## Proteins of whole adult female Drosophila melanogaster reared on heavy-isotope-labelled yeast

Adult female fruit flies were raised from the embryo stage on a diet of yeast grown with heavy-isotope lysine and arginine, so that the amino acids were built into the flies' own proteins. Five whole flies were homogenized together and analysed. The sample was used to check how completely this diet labels fly proteins, a method used to tell male ejaculate proteins apart from female proteins after mating.

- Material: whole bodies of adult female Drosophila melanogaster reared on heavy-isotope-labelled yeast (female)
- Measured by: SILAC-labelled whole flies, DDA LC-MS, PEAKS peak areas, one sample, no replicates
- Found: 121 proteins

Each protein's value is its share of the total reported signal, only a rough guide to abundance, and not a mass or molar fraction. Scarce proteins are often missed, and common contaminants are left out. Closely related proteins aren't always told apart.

- Mhc Myosin heavy chain, muscle [P05661] — 24%
- Fbp1 Fat-body protein 1 [Q04691] — 13%
- ATPsynbeta ATP synthase subunit beta, mitochondrial [Q05825] — 9.6%
- Adh Alcohol dehydrogenase [P00334] — 5.1%
- blw ATP synthase subunit alpha, mitochondrial [P35381] — 3.7%
- Gpdh1 Glycerol-3-phosphate dehydrogenase [NAD(+)], cytoplasmic [P13706] — 2.6%
- FBgn0250814 — 2.4%
- Yp2 Vitellogenin-2 [P02844] — 2.1%
- Hsc70-4 Heat shock 70 kDa protein cognate 4 [P11147] — 2%
- Yp3 Vitellogenin-3 [P06607] — 1.9%
- porin Voltage-dependent anion-selective channel [Q94920] — 1.9%
- Glyp Glycogen phosphorylase [Q9XTL9] — 1.9%
- Eno Enolase [P15007] — 1.6%
- apolpp Apolipophorins [Q9V496] — 1.6%
- Lsp1gamma Larval serum protein 1 gamma chain [P11997] — 1%
- FBgn0010100 — 1%
- sesB ADP,ATP carrier protein [Q26365] — 0.95%
- Hsp83 Heat shock protein 83 [P02828] — 0.88%
- sta Small ribosomal subunit protein uS2 [P38979] — 0.82%
- fln Flightin [P35554] — 0.79%
- ATPsyngamma ATP synthase subunit gamma, mitochondrial [O01666] — 0.73%
- Lsp2 Larval serum protein 2 [Q24388] — 0.72%
- Pdi Protein disulfide-isomerase [P54399] — 0.7%
- FBgn0022160 — 0.68%
- FBgn0001248 — 0.67%
- Cs1 Probable citrate synthase, mitochondrial [Q9W401] — 0.65%
- FBgn0039737 — 0.63%
- SERCA Calcium-transporting ATPase sarcoplasmic/endoplasmic reticulum type [P22700] — 0.61%
- Idh3a Probable isocitrate dehydrogenase [NAD] subunit alpha, mitochondrial [Q9VWH4] — 0.61%
- Argk1 Arginine kinase 1 [P48610] — 0.56%
- Cyt-c-p Cytochrome c-2 [P84029] — 0.55%
- Actn Alpha-actinin, sarcomeric [P18091] — 0.52%
- ATPsynO ATP synthase subunit O, mitochondrial [Q24439] — 0.52%
- FBgn0286508 — 0.5%
- RpS3A Small ribosomal subunit protein eS1 [P55830] — 0.47%
- FBgn0027580 — 0.4%
- FBgn0038271 — 0.4%
- wupA Troponin I [P36188] — 0.38%
- eEF2 Eukaryotic translation elongation factor 2 [P13060] — 0.38%
- Vha26 V-type proton ATPase subunit E [P54611] — 0.36%
- FBgn0012036 — 0.34%
- Hsp60A Heat shock protein 60A [O02649] — 0.34%
- Pdhb Pyruvate dehydrogenase E1 component subunit beta, mitochondrial [Q7K5K3] — 0.33%
- Zasp52 PDZ and LIM domain protein Zasp [A1ZA47] — 0.33%
- RpS4 Small ribosomal subunit protein eS4 [P41042] — 0.32%
- FBgn0036824 — 0.32%
- FBgn0283427 — 0.3%
- GstS1 Glutathione S-transferase S1 [P41043] — 0.28%
- RpL14 Large ribosomal subunit protein eL14 [P55841] — 0.27%
- RpS9 Small ribosomal subunit protein uS4 [P55935] — 0.26%
- FBgn0027560 — 0.26%
- Gdh Glutamate dehydrogenase, mitochondrial [P54385] — 0.25%
- Hsc70-5 Heat shock 70 kDa protein cognate 5 [P29845] — 0.24%
- FBgn0003721 — 0.24%
- Lsp1beta Larval serum protein 1 beta chain [P11996] — 0.24%
- FBgn0039857 — 0.23%
- FBgn0030086 — 0.23%
- Pgi Glucose-6-phosphate isomerase [P52029] — 0.22%
- FBgn0024957 — 0.22%
- RpS3 Small ribosomal subunit protein uS3 [Q06559] — 0.21%
- RpLP0 Large ribosomal subunit protein uL10 [P19889] — 0.19%
- Fer2LCH Ferritin light chain [Q9VA83] — 0.17%
- Fer1HCH Ferritin heavy chain [Q7KRU8] — 0.17%
- FBgn0037643 — 0.17%
- FBgn0005666 — 0.16%
- FBgn0033027 — 0.16%
- ND-75 NADH-ubiquinone oxidoreductase 75 kDa subunit, mitochondrial [Q94511] — 0.16%
- Vha68-2 V-type proton ATPase catalytic subunit A isoform 2 [Q27331] — 0.16%
- Phb1 Prohibitin 1 [P24156] — 0.15%
- Gs2 Glutamine synthetase 2 cytoplasmic [P20478] — 0.15%
- Sod1 Superoxide dismutase [Cu-Zn] [P61851] — 0.14%
- FBgn0029823 — 0.14%
- FBgn0283658 — 0.14%
- FBgn0038973 — 0.14%
- FBgn0035978 — 0.13%
- FBgn0034645 — 0.13%
- Hsc70-3 Endoplasmic reticulum chaperone BiP [P29844] — 0.13%
- FBgn0033879 — 0.13%
- Pfk ATP-dependent 6-phosphofructokinase [P52034] — 0.12%
- FBgn0030733 — 0.12%
- FBgn0051075 — 0.11%
- RpL4 Large ribosomal subunit protein uL4 [P09180] — 0.11%
- FBgn0031771 — 0.11%
- Idgf4 Chitinase-like protein Idgf4 [Q9W303] — 0.11%
- RpL36 Large ribosomal subunit protein eL36 [P49630] — 0.11%
- Pgm1 Phosphoglucomutase 1 [Q9VUY9] — 0.1%
- FBgn0015808 — 0.1%
- RpS15Aa Small ribosomal subunit protein uS8A [P48149] — 0.093%
- FBgn0003149 — 0.086%
- FBgn0037913 — 0.069%
- RpL7A Large ribosomal subunit protein eL8 [P46223] — 0.069%
- Atpalpha Sodium/potassium-transporting ATPase subunit alpha [P13607] — 0.065%
- FBgn0022355 — 0.065%
- VhaSFD V-type proton ATPase subunit H [Q9V3J1] — 0.062%
- FBgn0031913 — 0.058%
- FBgn0032350 — 0.054%
- FBgn0020908 — 0.052%
- FBgn0284408 — 0.051%
- FBgn0037138 — 0.048%
- Idgf6 Imaginal disk growth factor 6 [Q23997] — 0.04%
- Mfe2 Peroxisomal multifunctional enzyme type 2 [Q9VXJ0] — 0.039%
- FBgn0034432 — 0.038%
- RpS5b Small ribosomal subunit protein uS7B [Q9VFE4] — 0.036%
- FBgn0030478 — 0.033%
- FBgn0002719 — 0.033%
- ND-42 NADH dehydrogenase [ubiquinone] 1 alpha subcomplex subunit 10, mitochondrial [P91929] — 0.028%
- RpS18 Small ribosomal subunit protein uS13 [P41094] — 0.026%
- FBgn0034497 — 0.025%
- alpha-Spec Spectrin alpha chain [P13395] — 0.023%
- Mlp84B Muscle LIM protein Mlp84B [Q24400] — 0.023%
- FBgn0030718 — 0.022%
- FBgn0029155 — 0.022%
- RpL10Ab Large ribosomal subunit protein uL1 [Q9VTP4] — 0.019%
- FBgn0026418 — 0.015%
- Obsc Protein Obscurin [A8DYP0] — 0.014%
- FBgn0010352 — 0.012%
- FBgn0037912 — 0.0099%
- FBgn0040064 — 0.0098%
- eEF1beta Probable elongation factor 1-beta [O96827] — 0.0057%
- Glys Glycogen [starch] synthase [Q9VFC8] — 0.0055%
- FBgn0028325 — 0.0039%

Muscle myosin heavy chain and mitochondrial ATP synthase subunits are among the top entries, as expected for a whole insect rich in thoracic flight muscle; the fat-body protein Fbp1 ranks second. Female-specific yolk proteins (Yp2, Yp3) rank highly, consistent with egg production in mature females. Haemolymph carriers such as apolipophorin and larval serum protein 2 are also prominent. Values are each protein's share of the total signal, not absolute amounts.